== KLK13 (Kallikrein-13), Homo sapiens [Q9UKR3] ==

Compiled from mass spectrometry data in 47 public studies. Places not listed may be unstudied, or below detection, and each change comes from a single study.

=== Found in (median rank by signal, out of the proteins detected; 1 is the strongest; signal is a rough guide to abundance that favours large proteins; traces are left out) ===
• uterine fluid | #160 of 2400 (1 study)
• vagina (microbial community with Homo sapiens) | #88 of 520 (1 study)
• stratum corneum | #400 of 3500 (1 study)
• sputum | #310 of 1800 (3 studies, 190 to 470)
• saliva | #250 of 750 (12 studies, middle half 170 to 330)
• organotypic epidermis | #750 of 6700 (1 study)
• gingival crevicular fluid (Homo sapiens with microbial community) | #490 of 2500 (1 study)
• head and neck squamous cell carcinoma tumor | #1000 of 9200 (1 study)
• saliva (microbial community with Homo sapiens) | #390 of 1200 (2 studies, 320 to 450)
• cervix | #240 of 460 (1 study)
• esophageal epithelium | #600 of 2500 (1 study)
• skin organoid epidermis | #1200 of 7100 (1 study)
• gingival crevicular fluid | #450 of 880 (1 study)
• urine | #720 of 2000 (5 studies, 460 to 1000)
• esophagus | #890 of 2800 (6 studies, 370 to 3400)
• epidermis | #780 of 1900 (1 study)
• nasal secretions | #720 of 1400 (1 study)
• amniotic fluid | #1100 of 1700 (2 studies, 1100 to 1200)

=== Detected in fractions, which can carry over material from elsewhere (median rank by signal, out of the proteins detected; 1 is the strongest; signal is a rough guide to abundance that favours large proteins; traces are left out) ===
• bronchial epithelial cells, mucus | #620 of 4000 (1 study)
• nasal epithelial cells, mucus | #720 of 4000 (1 study)
• colorectal cancer organoids, culture medium | #880 of 3700 (1 study)

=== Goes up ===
• albumin-depleted amniotic fluid from pregnant women | about 26 weeks vs about 20 weeks of gestation | 1.4-fold (n=7)
• albumin-depleted amniotic fluid from pregnant women | about 31-33 weeks vs about 20 weeks of gestation | 2.1-fold (n=7)
• extracellular vesicles isolated from human amniotic fluid | term vs second trimester gestation | 2.3-fold (n=6)
• full-thickness skin biopsies from leg wounds of healthy older adults | 7 days after wounding vs 1 day after wounding | 1.3-fold (n=14)

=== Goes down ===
• esophageal biopsies from people | active eosinophilic esophagitis vs controls without active disease | 2.6-fold (n=15)
• esophageal biopsies from humans | Barrett's esophagus vs normal esophagus | 7.9-fold (n=5)